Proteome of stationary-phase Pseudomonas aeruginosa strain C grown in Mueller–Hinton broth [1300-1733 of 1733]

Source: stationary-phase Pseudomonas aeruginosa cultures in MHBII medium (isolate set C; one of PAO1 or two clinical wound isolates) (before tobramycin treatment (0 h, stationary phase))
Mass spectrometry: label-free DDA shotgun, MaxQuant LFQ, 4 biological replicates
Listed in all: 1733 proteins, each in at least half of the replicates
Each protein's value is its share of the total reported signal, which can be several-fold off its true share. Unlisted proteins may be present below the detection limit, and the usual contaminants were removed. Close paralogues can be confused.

gene	description	amount (ppm)
PA3992	Lytic murein transglycosylase	20
ispF	2-C-methyl-D-erythritol 2,4-cyclodiphosphate synthase	20
rlmE	Ribosomal RNA large subunit methyltransferase E	20
thyA	Thymidylate synthase	20
PA3328	Probable FAD-dependent monooxygenase	20
PA5269	Uncharacterized protein	20
PA3255	Phosphoserine phosphatase	20
PA3238	Uncharacterized protein	19
PA4564	CreA protein	19
PA1470	Probable short-chain dehydrogenase	19
dsdA	Probable D-serine dehydratase	19
PA3297	Probable ATP-dependent helicase	19
rimP	Ribosome maturation factor RimP	19
kdpD	Two-component sensor KdpD	19
PA1530	Uncharacterized protein	19
PA3796	DUF937 domain-containing protein	19
PA4787	Probable transcriptional regulator	19
gshA	Glutamate--cysteine ligase	19
hisF1	Imidazole glycerol phosphate synthase subunit hisF1	19
PA5231	Probable ATP-binding/permease fusion ABC transporter	19
rluC	Ribosomal large subunit pseudouridine synthase C	19
fptB	Protein FptB	19
mucA	Sigma factor AlgU negative regulatory protein	19
PA4327	Tetratricopeptide repeat protein	18
glpR	Glycerol-3-phosphate regulon repressor	18
PA4717	Neutral zinc metallopeptidase	18
PA2843	Phospho-2-dehydro-3-deoxyheptonate aldolase	18
argF	Ornithine carbamoyltransferase, anabolic	18
PA1408	Uncharacterized protein	18
ubiX	Flavin prenyltransferase UbiX	18
PA0541	Cytochrome c	18
PA4645	Probable purine/pyrimidine phosphoribosyl transferase	18
PA5152	Probable ATP-binding component of ABC transporter	18
ppkA	Serine/threonine protein kinase PpkA	18
PA0848	Probable alkyl hydroperoxide reductase	18
PA5229	EVE domain-containing protein	18
PA4062	Uncharacterized protein	18
PA0236	Probable transcriptional regulator	18
fiuA	Ferrichrome receptor FiuA	18
argE	Acetylornithine deacetylase	18
PA3628	S-formylglutathione hydrolase	18
PA3853	Probable transferase	18
mtnB	Methylthioribulose-1-phosphate dehydratase	17
pilI	Protein PilI	17
PA0564	Probable transcriptional regulator	17
PA3268	Probable TonB-dependent receptor	17
epd	D-erythrose-4-phosphate dehydrogenase	17
gacS	Histidine kinase	17
PA0421	Tryptophan 2-monooxygenase	17
PA0157	Probable Resistance-Nodulation-Cell Division (RND) efflux membrane fusion protein	17
recG	ATP-dependent DNA helicase RecG	17
spuD	Putrescine-binding periplasmic protein SpuD	17
PA2813	Probable glutathione S-transferase	17
PA0938	Chain-length determining protein	17
PA4455	Probable permease of ABC transporter	17
PA4577	Uncharacterized protein	17
waaA	3-deoxy-D-manno-octulosonic acid transferase	17
PA4579	Uncharacterized protein	17
pslH	PslH	17
cysM	Cysteine synthase B	16
PA2841	Probable enoyl-CoA hydratase/isomerase	16
sspA	Stringent starvation protein A	16
PA2346	SfnB family sulfur acquisition oxidoreductase	16
PA5113	DUF3999 domain-containing protein	16
PA4486	Carboxymuconolactone decarboxylase-like domain-containing protein	16
PA0758	HDOD domain-containing protein	16
PA4068	Probable epimerase	16
PA1335	Probable two-component response regulator	16
PA1433	EAL domain-containing protein	16
ccoN2	Cytochrome c oxidase, cbb3-type, CcoN subunit	16
sbcB	Exodeoxyribonuclease I	16
amgK	N-acetylmuramate/N-acetylglucosamine kinase	16
ohrR	OhrR	16
PA0295	Probable periplasmic polyamine binding protein	16
ccmH	Cytochrome c-type biogenesis protein CcmH	16
cobL	Precorrin-6Y C(5,15)-methyltransferase [decarboxylating]	16
mutM	Formamidopyrimidine-DNA glycosylase	16
PA4722	Aminotransferase	16
wspE	Probable chemotaxis sensor/effector fusion protein	16
selU	tRNA 2-selenouridine synthase	16
leuA	2-isopropylmalate synthase	16
glnD	Bifunctional uridylyltransferase/uridylyl-removing enzyme	15
PA2354	Probable transcriptional regulator	15
PA3659	Probable aminotransferase	15
PA3682	Isocitrate lyase/phosphoenolpyruvate mutase family protein	15
PA3427	Probable short-chain dehydrogenase	15
erpA	Iron-sulfur cluster insertion protein ErpA	15
hpaB	4-hydroxyphenylacetate 3-monooxygenase oxygenase component	15
PA0861	EAL domain-containing protein	15
xenB	Xenobiotic reductase	15
purD	Phosphoribosylamine--glycine ligase	15
motC	MotC	15
tssM1	Type VI secretion system component TssM1	15
PA4358	Ferrous iron transport protein B	15
pilZ	Type 4 fimbrial biogenesis protein PilZ	15
PA2918	Probable short-chain dehydrogenase	15
hemE	Uroporphyrinogen decarboxylase	15
PA5307	Uncharacterized protein	15
fimL	Scaffold protein FimL	15
PA4851	Zinc finger/thioredoxin putative domain-containing protein	15
PA2031	YjiS-like domain-containing protein	15
PA1283	Probable transcriptional regulator	15
PA3402	Multidrug resistance protein MdtA-like barrel-sandwich hybrid domain-containing protein	15
PA2942	Probable magnesium chelatase	15
PA3733	CoA transferase	15
prlC	Oligopeptidase A	15
rsmA	Ribosomal RNA small subunit methyltransferase A	15
PA3211	Probable permease of ABC transporter	15
pfeA	Ferric enterobactin receptor	15
PA3855	Glutathione S-transferase family protein	15
PA4872	Oxaloacetate decarboxylase	15
nalD	NalD	15
prmA	Ribosomal protein L11 methyltransferase	14
trpG	Anthranilate synthase component 2	14
PA0863	Probable oxidoreductase	14
rbfA	Ribosome-binding factor A	14
PA0794	Probable aconitate hydratase	14
PA5488	Endonuclease/exonuclease/phosphatase domain-containing protein	14
lpxO1	Lipopolysaccharide biosynthetic protein LpxO1	14
ruvA	Holliday junction branch migration complex subunit RuvA	14
PA3789	PepSY domain-containing protein	14
PA1206	DUF1857 family protein	14
PA2683	Probable serine/threonine dehydratase, degradative	14
PA4916	Nudix hydrolase domain-containing protein	14
PA3034	Probable transcriptional regulator	14
PA4657	Renalase	14
PA4475	CN hydrolase domain-containing protein	14
pncB2	Nicotinate phosphoribosyltransferase 2	14
PA4132	HTH gntR-type domain-containing protein	14
PA1641	Lipoprotein	14
engB	Probable GTP-binding protein EngB	14
fabH	Beta-ketoacyl-[acyl-carrier-protein] synthase III	14
PA1807	Probable ATP-binding component of ABC transporter	14
smc	Chromosome partition protein Smc	13
PA0955	Lipoprotein	13
ddlA	D-alanine--D-alanine ligase A	13
mnmE	tRNA modification GTPase MnmE	13
ldhA	D-lactate dehydrogenase (Fermentative)	13
atuR	Putative repressor of atu genes	13
PA3127	Bleomycin resistance protein	13
PA3235	DUF485 domain-containing protein	13
PA3952	DUF2076 domain-containing protein	13
fgtA	Flagellar glycosyl transferase, FgtA	13
PA5196	Retropepsin-like aspartic endopeptidase domain-containing protein	13
PA1271	Probable tonB-dependent receptor	13
PA3956	VOC domain-containing protein	13
PA3301	Serine aminopeptidase S33 domain-containing protein	13
PA5252	Probable ATP-binding component of ABC transporter	13
PA2581	Lipoprotein	13
PA4520	Probable chemotaxis transducer	13
zwf	Glucose-6-phosphate 1-dehydrogenase	13
iscR	HTH-type transcriptional regulator IscR	13
PA2955	DUF4823 domain-containing protein	13
aguB	N-carbamoylputrescine amidohydrolase	13
PA0394	Pyridoxal phosphate homeostasis protein	13
hemF	Oxygen-dependent coproporphyrinogen-III oxidase	12
greB	Transcription elongation factor GreB	12
PA4374	Probable Resistance-Nodulation-Cell Division (RND) efflux membrane fusion protein	12
calB	Probable coniferyl aldehyde dehydrogenase	12
PA4371	Cytochrome c domain-containing protein	12
PA0354	Uncharacterized protein	12
cyaY	Iron-sulfur cluster assembly protein CyaY	12
thiE	Thiamine-phosphate synthase	12
gloA	Lactoylglutathione lyase	12
nuoH	NADH-quinone oxidoreductase subunit H	12
mexT	Transcriptional regulator MexT	12
PA2824	Probable sensor/response regulator hybrid	12
PA1890	Probable glutathione S-transferase	12
PA1640	PNPLA domain-containing protein	12
PA1127	Probable oxidoreductase	12
PA5502	Lipoprotein	12
rluD	Ribosomal large subunit pseudouridine synthase D	12
PA0182	Probable short-chain dehydrogenase	12
PA2651	AI-2E family transporter	12
PA3093	CN hydrolase domain-containing protein	12
PA5006	Serine/threonine protein kinase	12
PA3251	Alkaline phosphatase family protein	11
PA5186	Probable iron-containing alcohol dehydrogenase	11
PA2958	Aminotransferase class V domain-containing protein	11
retS	RetS (Regulator of Exopolysaccharide and Type III Secretion)	11
speD	S-adenosylmethionine decarboxylase proenzyme	11
PA0540	MAPEG family protein	11
PA4778	Uncharacterized HTH-type transcriptional regulator PA4778	11
PA4899	Probable aldehyde dehydrogenase	11
PA3197	Segregation and condensation protein B	11
pilU	Type IV pilus ATPase PilU	11
PA3950	Probable ATP-dependent RNA helicase	11
phuT	Heme-transport protein, PhuT	10
fdxA	Ferredoxin 1	10
dsbD1	Thiol:disulfide interchange protein DsbD 1	10
PA1377	N-acetyltransferase domain-containing protein	10
hisI	Phosphoribosyl-AMP cyclohydrolase	10
PA2583	Probable sensor/response regulator hybrid	10
tauB	Taurine import ATP-binding protein TauB	10
PA5422	Putative glucose-6-phosphate 1-epimerase	10
PA2111	Carboxyltransferase domain-containing protein	10
PA5301	Probable transcriptional regulator	10
PA5020	Probable acyl-CoA dehydrogenase	10
kdsB	3-deoxy-manno-octulosonate cytidylyltransferase	10
rcpA	RcpA	9.9
PA3797	Omega-amidase YafV	9.9
PA4398	Probable two-component sensor	9.9
pilX	Type 4 fimbrial biogenesis protein PilX	9.9
purT	Formate-dependent phosphoribosylglycinamide formyltransferase	9.8
PA2544	N-acetyltransferase domain-containing protein	9.8
roxS	histidine kinase	9.6
rlmG	Ribosomal RNA large subunit methyltransferase G	9.5
PA3720	Uncharacterized protein	9.3
PA2020	Probable transcriptional regulator	9.3
tssK1	Type VI secretion system baseplate component TssK1	9.3
cysH	Adenosine 5'-phosphosulfate reductase	9.3
cbrA	Two-component sensor CbrA	9.2
PA1429	Probable cation-transporting P-type ATPase	9.2
pslG	PslG	9.1
PA2371	Probable ClpA/B-type protease	9
PA3919	PIN domain-containing protein	9
PA5362	HlyC/CorC family transporter	9
PA3079	SSD domain-containing protein	8.9
folC	Folylpolyglutamate synthetase	8.8
PA4069	dTDP-4-dehydrorhamnose reductase	8.8
mucB	Sigma factor AlgU regulatory protein MucB	8.6
nirF	Protein NirF	8.6
lexA	LexA repressor	8.5
PA5473	PhoU domain-containing protein	8.5
thrB	Homoserine kinase	8.5
pslF	PslF	8.5
PA3468	Mechanosensing system component YbdG	8.5
mrcB	Penicillin-binding protein 1B	8.4
PA5309	Probable oxidoreductase	8.4
ampDh2	N-acetylmuramoyl-L-alanine amidase	8.4
PA1066	Probable short-chain dehydrogenase	8.4
PA0418	Uncharacterized protein	8.3
tonB3	TonB3	8.3
PA4955	HDOD domain-containing protein	8.3
PA1465	DUF2802 domain-containing protein	8.3
PA1089	phosphoserine phosphatase	8.2
PA4380	Probable two-component sensor	8.1
PA2088	Methyltransferase domain-containing protein	7.9
mreC	Cell shape-determining protein MreC	7.8
coxB	Cytochrome c oxidase subunit 2	7.8
PA3694	Lipoprotein	7.8
PA0601	Probable two-component response regulator	7.7
pilS	Sensor protein kinase PilS	7.7
PA2989	PilZ domain-containing protein	7.7
ssuB2	Aliphatic sulfonates import ATP-binding protein SsuB 2	7.6
PA1308	DUF2937 family protein	7.6
PA1040	Class I SAM-dependent methyltransferase	7.6
foxR	Anti-sigma factor FoxR	7.5
hemC	Porphobilinogen deaminase	7.5
PA5474	Probable metalloprotease	7.4
PA0384	Uncharacterized protein	7.4
glpK2	Glycerol kinase 2	7.4
PA2959	Uncharacterized protein	7.3
PA5179	Probable transcriptional regulator	7.3
folB	7,8-dihydroneopterin aldolase	7.3
PA2982	Biopolymer transporter ExbD	7.2
PA1504	Probable transcriptional regulator	7.2
PA3135	Probable transcriptional regulator	7.2
truB	tRNA pseudouridine synthase B	7.2
coaE	Dephospho-CoA kinase	7.2
flgG	Flagellar basal-body rod protein FlgG	7.2
migA	Alpha-1,6-rhamnosyltransferase MigA	7.1
PA1142	Probable transcriptional regulator	7
tsaC	Threonylcarbamoyl-AMP synthase	7
spuG	Polyamine transport protein PotH	7
blc	Outer membrane lipoprotein Blc	7
PA2402	Probable non-ribosomal peptide synthetase	6.9
PA1943	N-acetyltransferase domain-containing protein	6.9
PA2794	Pseudaminidase	6.9
PA2802	Probable transcriptional regulator	6.8
rbsK	Ribokinase	6.7
mifR	MifR	6.7
PA2299	Probable transcriptional regulator	6.7
PA3672	Probable ATP-binding component of ABC transporter	6.7
PA5133	M23ase beta-sheet core domain-containing protein	6.6
flgM	Negative regulator of flagellin synthesis	6.6
amgS	histidine kinase	6.5
PA1841	YbaK/aminoacyl-tRNA synthetase-associated domain-containing protein	6.5
PA1617	Probable AMP-binding enzyme	6.5
tadA	tRNA-specific adenosine deaminase	6.5
PA1644	Flavin reductase like domain-containing protein	6.4
PA2044	Cysteine protease	6.4
flgE	Flagellar hook protein FlgE	6.3
orn	Oligoribonuclease	6.2
PA0370	Ribosomal RNA small subunit methyltransferase D	6.2
PA5022	Mechanosensitive channel MscK	6.2
moaC	Cyclic pyranopterin monophosphate synthase	6.1
PA4348	Metallo-beta-lactamase domain-containing protein	6.1
recR	Recombination protein RecR	6
PA5305	DUF1318 domain-containing protein	6
tatB	Sec-independent protein translocase protein TatB	6
PA3212	Probable ATP-binding component of ABC transporter	6
pchR	Regulatory protein PchR	6
PA2665	Probable transcriptional regulator	5.9
pstB	Phosphate import ATP-binding protein PstB	5.9
queF	NADPH-dependent 7-cyano-7-deazaguanine reductase	5.9
PA3241	PNPLA domain-containing protein	5.8
PA4435	Probable acyl-CoA dehydrogenase	5.8
PA5271	TIGR02647 family protein	5.8
PA4513	Probable oxidoreductase	5.7
PA1791	Band 7 domain-containing protein	5.7
PA3056	HTH cro/C1-type domain-containing protein	5.6
PA2609	Glycosyl transferase family 3 N-terminal domain-containing protein	5.6
PA1572	ATP-NAD kinase	5.6
PA3668	Fe-S metabolism associated domain-containing protein	5.6
PA5459	Methyltransferase type 11 domain-containing protein	5.6
PA1490	Probable transcriptional regulator	5.5
PA0657	Probable ATPase	5.5
leuD	3-isopropylmalate dehydratase small subunit	5.5
PA5281	Probable hydrolase	5.4
earP	Protein-arginine rhamnosyltransferase	5.4
PA4702	Pentapeptide repeat-containing protein	5.4
bfiR	BfiR	5.3
ppiA	Peptidyl-prolyl cis-trans isomerase A	5.2
PA4991	Probable FAD-dependent oxidoreductase PA4991	5.2
csaA	CsaA protein	5.2
mexR	Multidrug resistance operon repressor	5.2
fabF2	3-oxoacyl-[acyl-carrier-protein] synthase 2	5.1
betA	Oxygen-dependent choline dehydrogenase	5.1
argR	HTH-type transcriptional regulator ArgR	5.1
ahpF	Alkyl hydroperoxide reductase subunit F	5.1
PA4349	Acyl-CoA dehydrogenase	5
ruvB	Holliday junction branch migration complex subunit RuvB	4.9
deaD	ATP-dependent RNA helicase DeaD	4.9
ribA	GTP cyclohydrolase-2	4.9
ogt	Methylated-DNA--protein-cysteine methyltransferase	4.8
PA3921	Probable transcriptional regulator	4.8
pcaB	3-carboxy-cis,cis-muconate cycloisomerase	4.8
hisH1	Imidazole glycerol phosphate synthase subunit HisH 1	4.7
PA1300	Probable sigma-70 factor, ECF subfamily	4.7
PA4769	Probable transcriptional regulator	4.6
PA2550	Probable acyl-CoA dehydrogenase	4.5
PA3886	TIGR01459 family HAD-type hydrolase	4.4
PA4458	3-deoxy-D-manno-octulosonate 8-phosphate phosphatase KdsC	4.4
PA4010	Putative 3-methyladenine DNA glycosylase	4.3
hexR	HTH-type transcriptional regulator HexR	4.3
PA2631	Probable acetyl transferase	4.3
PA4156	Probable TonB-dependent receptor	4.3
pslL	Acyltransferase 3 domain-containing protein	4.3
PA3289	3-isopropylmalate dehydratase	4.2
PA1068	Probable heat shock protein (Hsp90 family)	4.2
PA0834	Phospholipid/glycerol acyltransferase domain-containing protein	4.2
csd	Probable cysteine desulfurase	4.2
PA2156	Uncharacterized protein YbhP	4.1
PA3599	Probable transcriptional regulator	4.1
PA2858	ABC3 transporter permease C-terminal domain-containing protein	4
metR	Transcriptional regulator MetR	3.9
trmB	tRNA (guanine-N(7)-)-methyltransferase	3.8
PA3239	VacJ family lipoprotein	3.8
thrH	Phosphoserine phosphatase ThrH	3.8
fliF	Flagellar M-ring protein	3.7
PA2204	Probable binding protein component of ABC transporter	3.7
PA2572	Probable two-component response regulator	3.7
PA4843	Probable two-component response regulator	3.6
rpmE2	Large ribosomal subunit protein bL31B	3.6
PA2765	Dyp-type peroxidase C-terminal domain-containing protein	3.5
hpcC	5-carboxy-2-hydroxymuconate semialdehyde dehydrogenase	3.5
PA5083	RidA family protein	3.5
PA1442	Flagellar protein FliL	3.5
folP	Dihydropteroate synthase	3.4
PA4112	Histidine kinase	3.4
PA5507	Isochorismatase-like domain-containing protein	3.4
recC	RecBCD enzyme subunit RecC	3.4
brlR	Transcriptional regulator BrlR	3.3
PA1857	DUF808 domain-containing protein	3.3
PA4059	Methyltransferase	3.3
PA0419	Ribosomal RNA small subunit methyltransferase E	3.3
PA0126	Lipoprotein	3.2
PA5094	Probable ATP-binding component of ABC transporter	3.2
PA0356	HDOD domain-containing protein	3.2
ribF	Riboflavin biosynthesis protein	3.2
PA1141	Probable transcriptional regulator	3.1
moeA2	Molybdopterin molybdenumtransferase	3.1
PA2844	Winged helix-turn-helix domain-containing protein	3.1
PA0125	Ribbon-helix-helix protein CopG domain-containing protein	3.1
PA1402	O-methyltransferase	3.1
PA2821	Probable glutathione S-transferase	3
PA0078	OmpA-like domain-containing protein	3
PA1995	MmcQ/YjbR family DNA-binding protein	2.9
PA0158	Probable Resistance-Nodulation-Cell Division (RND) efflux transporter	2.9
PA5198	Murein tetrapeptide carboxypeptidase	2.9
queA	S-adenosylmethionine:tRNA ribosyltransferase-isomerase	2.9
PA3866	Pyocin protein	2.9
dsbE	Thiol:disulfide interchange protein DsbE	2.9
PA2698	Probable hydrolase	2.9
lptA	1-acyl-sn-glycerol-3-phosphate acyltransferase	2.8
PA2483	Luciferase-like monooxygenase	2.7
A0A0F7L1I0	Replication initiator protein	2.7
PA3054	Peptidase M14 domain-containing protein	2.7
lipB	Octanoyltransferase	2.5
PA3920	Probable metal transporting P-type ATPase	2.5
recN	DNA repair protein RecN	2.4
PA0065	5'-nucleotidase	2.4
ispE	4-diphosphocytidyl-2-C-methyl-D-erythritol kinase	2.2
PA4157	Probable transcriptional regulator	2.2
lipA	Lipoyl synthase	2.2
cmaX	Divalent cation transporter CmaX	2.2
PA1809	Probable permease of ABC transporter	2.2
PA3133	Probable transcriptional regulator	2.2
PA3825	cyclic-guanylate-specific phosphodiesterase	2.2
PA1965	Lipoprotein	2
PA5376	Probable ATP-binding component of ABC transporter	2
ruvC	Crossover junction endodeoxyribonuclease RuvC	2
PA1201	Probable transcriptional regulator	1.8
PA3267	Phospholipid/glycerol acyltransferase domain-containing protein	1.8
PA2875	AAA family ATPase	1.7
PA0429	Nucleotide-diphospho-sugar transferase	1.6
PA0217	Probable transcriptional regulator	1.6
PA0658	Probable short-chain dehydrogenase	1.6
recB	RecBCD enzyme subunit RecB	1.6
PA1336	Probable two-component sensor	1.5
PA3304	Uncharacterized protein	1.5
PA1810	Probable binding protein component of ABC transporter	1.5
fimU	Type 4 fimbrial biogenesis protein FimU	1.4
PA2705	VWA domain-containing protein	1.4
PA2831	Peptidase M14 domain-containing protein	1.3
PA0535	Probable transcriptional regulator	1.3
PA3317	Outer membrane lipoprotein	1.3
recF	DNA replication and repair protein RecF	1.2
fliI	Flagellum-specific ATP synthase	1.2
lgt	Phosphatidylglycerol--prolipoprotein diacylglyceryl transferase	1.1
PA0810	Probable haloacid dehalogenase	1.1
PA5047	Peptidase M48 domain-containing protein	1.1
PA0361	Probable gamma-glutamyltranspeptidase	1.1
plsY	Glycerol-3-phosphate acyltransferase	0.99
ubiA	4-hydroxybenzoate octaprenyltransferase	0.98
PA2455	N-acetyltransferase domain-containing protein	0.93
PA1759	Probable transcriptional regulator	0.87
lpxL	Lipid A biosynthesis lauroyltransferase	0.83
PA5073	UPF0158 protein PA5073	0.71
mdcD	Malonate decarboxylase beta subunit	0.58
xseA	Exodeoxyribonuclease 7 large subunit	0.58
dnaG	DNA primase	0.57
PA5318	DUF2867 domain-containing protein	0.21